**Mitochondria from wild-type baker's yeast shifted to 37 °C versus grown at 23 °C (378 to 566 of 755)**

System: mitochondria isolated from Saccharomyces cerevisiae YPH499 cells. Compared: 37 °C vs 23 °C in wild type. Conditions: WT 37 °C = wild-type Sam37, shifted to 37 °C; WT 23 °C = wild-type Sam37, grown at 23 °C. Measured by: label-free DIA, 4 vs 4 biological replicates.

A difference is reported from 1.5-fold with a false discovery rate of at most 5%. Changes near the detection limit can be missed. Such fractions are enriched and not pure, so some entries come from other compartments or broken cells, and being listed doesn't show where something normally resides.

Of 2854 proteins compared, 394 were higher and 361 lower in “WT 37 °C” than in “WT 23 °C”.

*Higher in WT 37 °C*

| gene name | accession | protein name | factor | replicates agreeing |
| --- | --- | --- | --- | --- |
| RPS21B/RPS21A | Q3E754 | Small ribosomal subunit protein eS21B | 1.8x | 4/4 |
| RPN10 | P38886 | 26S proteasome regulatory subunit RPN10 | 1.8x | 4/4 |
| YER079W | P40052 | Uncharacterized protein YER079W | 1.8x | 4/4 |
| AIM46 | P38885 | Altered inheritance of mitochondria protein 46, mitochondrial | 1.8x | 4/4 |
| ELC1 | Q03071 | Elongin-C | 1.8x | 4/4 |
| GEP4 | P38812 | Phosphatidylglycerophosphatase GEP4, mitochondrial | 1.8x | 4/4 |
| ADE57 | P07244 | Bifunctional purine biosynthetic protein ADE5,7 | 1.8x | 4/4 |
| EPT1 | P22140 | Choline/ethanolaminephosphotransferase 1 | 1.8x | 4/4 |
| CDC19 | P00549 | Pyruvate kinase 1 | 1.8x | 4/4 |
| UGP1 | P32861 | UTP--glucose-1-phosphate uridylyltransferase | 1.8x | 4/4 |
| DEF1 | P35732 | RNA polymerase II degradation factor 1 | 1.8x | 4/4 |
| SIS2 | P36024 | Phosphopantothenoylcysteine decarboxylase subunit SIS2 | 1.8x | 4/4 |
| SNF5 | P18480 | SWI/SNF chromatin-remodeling complex subunit SNF5 | 1.8x | 4/4 |
| YPT52 | P36018 | GTP-binding protein YPT52 | 1.8x | 4/4 |
| PPZ1 | P26570 | Serine/threonine-protein phosphatase PP-Z1 | 1.8x | 4/4 |
| HEM3 | P28789 | Porphobilinogen deaminase | 1.8x | 4/4 |
| INO2 | P26798 | Protein INO2 | 1.8x | 3/3 |
| YHR097C | P38809 | Uncharacterized protein YHR097C | 1.8x | 4/4 |
| RHO5 | P53879 | GTP-binding protein RHO5 | 1.8x | 4/4 |
| FSH3 | Q99369 | Family of serine hydrolases 3 | 1.8x | 4/4 |
| IDP2 | P41939 | Isocitrate dehydrogenase [NADP] cytoplasmic | 1.8x | 4/4 |
| ERG3 | P32353 | Delta(7)-sterol 5(6)-desaturase ERG3 | 1.8x | 4/4 |
| CBK1 | P53894 | Serine/threonine-protein kinase CBK1 | 1.8x | 4/4 |
| SMD3 | P43321 | Small nuclear ribonucleoprotein Sm D3 | 1.8x | 4/4 |
| MEU1 | Q07938 | S-methyl-5'-thioadenosine phosphorylase | 1.8x | 4/4 |
| TPI1 | P00942 | Triosephosphate isomerase | 1.8x | 4/4 |
| FCY1 | Q12178 | Cytosine deaminase | 1.8x | 4/4 |
| CDC28 | P00546 | Cyclin-dependent kinase 1 | 1.8x | 4/4 |
| SBP1 | P10080 | Single-stranded nucleic acid-binding protein | 1.8x | 4/4 |
| ZIM17 | P42844 | Mitochondrial protein import protein ZIM17 | 1.8x | 4/4 |
| SRP21 | P32342 | Signal recognition particle subunit SRP21 | 1.8x | 4/4 |
| MRP8 | P35719 | Uncharacterized protein MRP8 | 1.8x | 4/4 |
| MSO1 | P53604 | Protein MSO1 | 1.8x | 4/4 |
| COX1 | P00401 | Cytochrome c oxidase subunit 1 | 1.7x | 4/4 |
| PFK1 | P16861 | ATP-dependent 6-phosphofructokinase subunit alpha | 1.7x | 4/4 |
| GCN1 | P33892 | eIF-2-alpha kinase activator GCN1 | 1.7x | 4/4 |
| YSC84 | P32793 | Protein YSC84 | 1.7x | 4/4 |
| GUK1 | P15454 | Guanylate kinase | 1.7x | 4/4 |
| HEM2 | P05373 | Delta-aminolevulinic acid dehydratase | 1.7x | 4/4 |
| YBL029C-A | Q3E756 | UPF0768 protein YBL029C-A | 1.7x | 4/4 |
| ARC18 | Q05933 | Actin-related protein 2/3 complex subunit 3 | 1.7x | 4/4 |
| PDC1 | P06169 | Pyruvate decarboxylase isozyme 1 | 1.7x | 4/4 |
| SED4 | P25365 | Putative guanine nucleotide-exchange factor SED4 | 1.7x | 4/4 |
| TIF3 | P34167 | Eukaryotic translation initiation factor 4B | 1.7x | 4/4 |
| PGK1 | P00560 | Phosphoglycerate kinase | 1.7x | 4/4 |
| ASP1 | P38986 | L-asparaginase 1 | 1.7x | 4/4 |
| PUS4 | P48567 | tRNA pseudouridine synthase 4 | 1.7x | 4/4 |
| UBP6 | P43593 | Ubiquitin carboxyl-terminal hydrolase 6 | 1.7x | 4/4 |
| SSP120 | P39931 | Protein SSP120 | 1.7x | 4/4 |
| SPE3 | Q12074 | Spermidine synthase SPE3 | 1.7x | 4/4 |
| MDJ1 | P35191 | DnaJ homolog 1, mitochondrial | 1.7x | 4/4 |
| NTF2 | P33331 | Nuclear transport factor 2 | 1.7x | 4/4 |
| VPS29 | P38759 | Vacuolar protein sorting-associated protein 29 | 1.7x | 4/4 |
| CAJ1 | P39101 | Protein CAJ1 | 1.7x | 4/4 |
| MPD1 | Q12404 | Protein disulfide-isomerase MPD1 | 1.7x | 4/4 |
| PAM1 | P37304 | Protein PAM1 | 1.7x | 4/4 |
| COA4 | Q05809 | Cytochrome oxidase assembly factor 4 | 1.7x | 4/4 |
| DUF1 | Q99247 | DUB-associated factor 1 | 1.7x | 4/4 |
| PAL1 | Q05518 | Protein PAL1 | 1.7x | 4/4 |
| FMP45 | Q07651 | SUR7 family protein FMP45 | 1.7x | 4/4 |
| UFD1 | P53044 | Ubiquitin fusion degradation protein 1 | 1.7x | 4/4 |
| LSO2 | Q3E772 | Protein LSO2 | 1.7x | 4/4 |
| SWH1 | P35845 | Oxysterol-binding protein homolog 1 | 1.7x | 4/4 |
| CRH1 | P53301 | Congo red hypersensitive protein 1 | 1.7x | 4/4 |
| CYB5 | P40312 | Cytochrome b5 | 1.7x | 4/4 |
| URA5 | P13298 | Orotate phosphoribosyltransferase 1 | 1.7x | 4/4 |
| HYP2 | P23301 | Eukaryotic translation initiation factor 5A-1 | 1.7x | 4/4 |
| CYS3 | P31373 | Cystathionine gamma-lyase | 1.7x | 4/4 |
| PSE1 | P32337 | Importin subunit beta-3 | 1.7x | 4/4 |
| RIB3 | Q99258 | 3,4-dihydroxy-2-butanone 4-phosphate synthase | 1.7x | 4/4 |
| YPT1 | P01123 | GTP-binding protein YPT1 | 1.7x | 4/4 |
| YDL086W | Q07505 | Putative carboxymethylenebutenolidase | 1.7x | 4/4 |
| FIS1 | P40515 | Mitochondrial fission 1 protein | 1.7x | 4/4 |
| CDC48 | P25694 | Cell division control protein 48 | 1.7x | 4/4 |
| HRK1 | Q08732 | Serine/threonine-protein kinase HRK1 | 1.7x | 4/4 |
| ARC19 | P33204 | Actin-related protein 2/3 complex subunit 4 | 1.7x | 4/4 |
| HSP60 | P19882 | Heat shock protein 60, mitochondrial | 1.7x | 4/4 |
| SRO9 | P25567 | RNA-binding protein SRO9 | 1.7x | 4/4 |
| OXP1 | P28273 | 5-oxoprolinase | 1.7x | 4/4 |
| ALG13 | P53178 | UDP-N-acetylglucosamine transferase subunit ALG13 | 1.7x | 4/4 |
| YHR138C | P38841 | Uncharacterized protein YHR138C | 1.7x | 4/4 |
| BOI1 | P38041 | BEM1-interacting protein 1 | 1.7x | 4/4 |
| ADI1 | Q03677 | Acireductone dioxygenase | 1.7x | 4/4 |
| ACT1 | P60010 | Actin | 1.7x | 4/4 |
| URA6 | P15700 | Uridylate kinase | 1.7x | 4/4 |
| DPS1 | P04802 | Aspartate--tRNA ligase, cytoplasmic | 1.7x | 4/4 |
| CUE1 | P38428 | Coupling of ubiquitin conjugation to ER degradation protein 1 | 1.7x | 4/4 |
| BFR1 | P38934 | Nuclear segregation protein BFR1 | 1.7x | 4/4 |
| BMH2/BMH1 | P34730 | Protein BMH2 | 1.7x | 4/4 |
| GIM3 | P53900 | Prefoldin subunit 4 | 1.6x | 4/4 |
| SEC15 | P22224 | Exocyst complex component SEC15 | 1.6x | 4/4 |
| SHP1 | P34223 | UBX domain-containing protein 1 | 1.6x | 4/4 |
| SNF7 | P39929 | Vacuolar-sorting protein SNF7 | 1.6x | 4/4 |
| CNE1 | P27825 | Calnexin homolog | 1.6x | 4/4 |
| XKS1 | P42826 | Xylulose kinase | 1.6x | 4/4 |

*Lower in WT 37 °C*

| gene | protein id | description | factor | replicates agreeing |
| --- | --- | --- | --- | --- |
| EMI1 | Q04406 | Early meiotic induction protein 1 | 1.9x | 4/4 |
| RSM28 | Q03430 | Small ribosomal subunit protein mS46 | 1.9x | 4/4 |
| FMP46 | P36141 | Putative redox protein FMP46, mitochondrial | 1.9x | 4/4 |
| COQ1 | P18900 | Hexaprenyl pyrophosphate synthase, mitochondrial | 1.9x | 4/4 |
| OSH3 | P38713 | Oxysterol-binding protein homolog 3 | 1.9x | 4/4 |
| RIM1 | P32445 | Single-stranded DNA-binding protein RIM1, mitochondrial | 1.9x | 4/4 |
| NAM9 | P27929 | Small ribosomal subunit protein uS4m | 1.9x | 4/4 |
| LYS4 | P49367 | Homoaconitase, mitochondrial | 1.9x | 4/4 |
| SPO73 | P40031 | Sporulation-specific protein 73 | 1.9x | 4/4 |
| DRS1 | P32892 | ATP-dependent RNA helicase DRS1 | 1.9x | 4/4 |
| MRS4 | P23500 | Mitochondrial RNA-splicing protein MRS4 | 1.8x | 4/4 |
| CAT5 | P41735 | 5-demethoxyubiquinone hydroxylase, mitochondrial | 1.8x | 4/4 |
| ROM2 | P51862 | RHO1 GDP-GTP exchange protein 2 | 1.8x | 4/4 |
| COX10 | P21592 | Protoheme IX farnesyltransferase, mitochondrial | 1.8x | 4/4 |
| MPC3 | P53311 | Mitochondrial pyruvate carrier 3 | 1.8x | 4/4 |
| LAM1 | P38851 | Membrane-anchored lipid-binding protein LAM1 | 1.8x | 4/4 |
| HEM15 | P16622 | Ferrochelatase, mitochondrial | 1.8x | 4/4 |
| TOM70 | P07213 | Mitochondrial import receptor subunit TOM70 | 1.8x | 4/4 |
| CSF1 | Q12150 | Protein CSF1 | 1.8x | 4/4 |
| PPX1 | P38698 | Polyphosphatase | 1.8x | 4/4 |
| COQ9 | Q05779 | Ubiquinone biosynthesis protein COQ9, mitochondrial | 1.8x | 4/4 |
| AST1 | P35183 | Protein AST1 | 1.8x | 4/4 |
| MRP4 | P32902 | Small ribosomal subunit protein uS2m | 1.8x | 4/4 |
| MRP51 | Q02950 | Small ribosomal subunit protein bS1m | 1.8x | 4/4 |
| MRP7 | P12687 | Large ribosomal subunit protein bL27m | 1.8x | 4/4 |
| BUD2 | P33314 | Inhibitory regulator protein BUD2/CLA2 | 1.8x | 4/4 |
| ATP22 | P50273 | Mitochondrial translation factor ATP22 | 1.8x | 4/4 |
| VID27 | P40157 | Vacuolar import and degradation protein 27 | 1.8x | 4/4 |
| PET127 | P32606 | Putative mitochondrial translation system component PET127 | 1.8x | 4/4 |
| CRM2 | Q12275 | Homeostatic regulator of DAG | 1.8x | 4/4 |
| EXO5 | P38289 | Exonuclease V, mitochondrial | 1.8x | 4/4 |
| NUG1 | P40010 | Nuclear GTP-binding protein NUG1 | 1.8x | 4/4 |
| LYS20 | P48570 | Homocitrate synthase, cytosolic isozyme | 1.8x | 3/3 |
| MRP49 | P32388 | Large ribosomal subunit protein mL61 | 1.8x | 4/4 |
| PPH3 | P32345 | Serine/threonine-protein phosphatase 4 catalytic subunit | 1.8x | 4/4 |
| MRPS35 | P53292 | Small ribosomal subunit protein mS45 | 1.8x | 4/4 |
| PHB2 | P50085 | Prohibitin-2 | 1.8x | 4/4 |
| MCX1 | P38323 | ATP-dependent clpX-like chaperone, mitochondrial | 1.8x | 4/4 |
| DLT1 | Q04216 | Defect at low temperature protein 1 | 1.8x | 4/4 |
| HEH2 | Q03281 | Inner nuclear membrane protein HEH2 | 1.8x | 4/4 |
| MRPL1 | Q04599 | Large ribosomal subunit protein uL1m | 1.8x | 4/4 |
| MRPL6 | P32904 | Large ribosomal subunit protein uL6m | 1.8x | 4/4 |
| MRP2 | P10663 | Small ribosomal subunit protein uS14m | 1.8x | 4/4 |
| YSP2 | Q06681 | Membrane-anchored lipid-binding protein YSP2 | 1.7x | 4/4 |
| RSM24 | Q03976 | Small ribosomal subunit protein mS35 | 1.7x | 4/4 |
| AFG3 | P39925 | Mitochondrial inner membrane m-AAA protease component YTA10 | 1.7x | 4/4 |
| NUP42 | P49686 | Nucleoporin NUP42 | 1.7x | 4/4 |
| TCO89 | Q08921 | Target of rapamycin complex 1 subunit TCO89 | 1.7x | 4/4 |
| AIM9 | P40053 | Altered inheritance of mitochondria protein 9, mitochondrial | 1.7x | 4/4 |
| SIT1 | P39980 | Siderophore iron transporter 1 | 1.7x | 4/4 |
| YPL113C | Q02961 | Putative 2-hydroxyacid dehydrogenase YPL113C | 1.7x | 3/3 |
| HHO1 | P53551 | Histone H1 | 1.7x | 4/4 |
| YGL114W | P53134 | Putative oligopeptide transporter YGL114W | 1.7x | 4/4 |
| LAM4 | P38800 | Membrane-anchored lipid-binding protein LAM4 | 1.7x | 4/4 |
| SLM2 | P53955 | Phosphatidylinositol 4,5-bisphosphate-binding protein SLM2 | 1.7x | 4/4 |
| MRPL28 | P36527 | Large ribosomal subunit protein mL40 | 1.7x | 4/4 |
| NDE1 | P40215 | External NADH-ubiquinone oxidoreductase 1, mitochondrial | 1.7x | 4/4 |
| NHP6A | P11632 | Non-histone chromosomal protein 6A | 1.7x | 4/4 |
| RSM10 | Q03201 | Small ribosomal subunit protein uS10m | 1.7x | 4/4 |
| YPT11 | P48559 | GTP-binding protein YPT11 | 1.7x | 4/4 |
| ILV2 | P07342 | Acetolactate synthase catalytic subunit, mitochondrial | 1.7x | 4/4 |
| NUP100 | Q02629 | Nucleoporin NUP100/NSP100 | 1.7x | 4/4 |
| CAT2 | P32796 | Carnitine O-acetyltransferase, mitochondrial | 1.7x | 4/4 |
| MDL1 | P33310 | ATP-dependent permease MDL1, mitochondrial | 1.7x | 4/4 |
| PUT2 | P07275 | Delta-1-pyrroline-5-carboxylate dehydrogenase, mitochondrial | 1.7x | 4/4 |
| ATP23 | P53722 | Mitochondrial inner membrane protease ATP23 | 1.7x | 4/4 |
| TAO3 | P40468 | Cell morphogenesis protein PAG1 | 1.7x | 3/3 |
| MCP2 | Q06567 | ABC1 family protein MCP2 | 1.7x | 4/4 |
| VAR1 | P02381 | Small ribosomal subunit protein uS3m | 1.7x | 4/4 |
| YMC1 | P32331 | Mitochondrial glycine transporter YMC1 | 1.7x | 4/4 |
| YPR003C | P53394 | Putative sulfate transporter YPR003C | 1.7x | 4/4 |
| IRC22 | P40006 | Increased recombination centers protein 22 | 1.7x | 4/4 |
| MMT2 | Q08970 | Mitochondrial metal transporter 2 | 1.7x | 4/4 |
| GSF2 | Q04697 | Glucose-signaling factor 2 | 1.7x | 4/4 |
| YDR179W-A | Q03983 | Uncharacterized protein YDR179W-A | 1.7x | 4/4 |
| AST2 | P39945 | Protein AST2 | 1.7x | 4/4 |
| GPB2 | P39717 | Guanine nucleotide-binding protein subunit beta 2 | 1.7x | 4/4 |
| PEX3 | P28795 | Peroxisomal biogenesis factor 3 | 1.7x | 4/4 |
| PMC1 | P38929 | Calcium-transporting ATPase 2 | 1.7x | 4/4 |
| ARO10 | Q06408 | Transaminated amino acid decarboxylase | 1.7x | 4/4 |
| AVT4 | P50944 | Vacuolar amino acid transporter 4 | 1.6x | 2/2 |
| ATP17 | Q06405 | ATP synthase subunit f, mitochondrial | 1.6x | 4/4 |
| MAK11 | P20484 | Protein MAK11 | 1.6x | 4/4 |
| MRP21 | P38175 | Small ribosomal subunit protein bS21m | 1.6x | 4/4 |
| MRPL35 | Q06678 | Large ribosomal subunit protein mL38 | 1.6x | 4/4 |
| MRPS12 | P53732 | Small ribosomal subunit protein uS12m | 1.6x | 4/4 |
| PDB1 | P32473 | Pyruvate dehydrogenase E1 component subunit beta, mitochondrial | 1.6x | 4/4 |
| RFM1 | Q12192 | Repression factor of MSEs protein 1 | 1.6x | 4/4 |
| FTR1 | P40088 | Plasma membrane iron permease | 1.6x | 4/4 |
| PXP2 | P47148 | Peroxisomal protein 2 | 1.6x | 4/4 |
| VHC1 | P38329 | Vacuolar cation-chloride cotransporter 1 | 1.6x | 4/4 |
| PEX11 | Q12462 | Peroxisomal membrane protein PMP27 | 1.6x | 4/4 |
| YML131W | Q03102 | Uncharacterized membrane protein YML131W | 1.6x | 4/4 |
| ORC6 | P38826 | Origin recognition complex subunit 6 | 1.6x | 4/4 |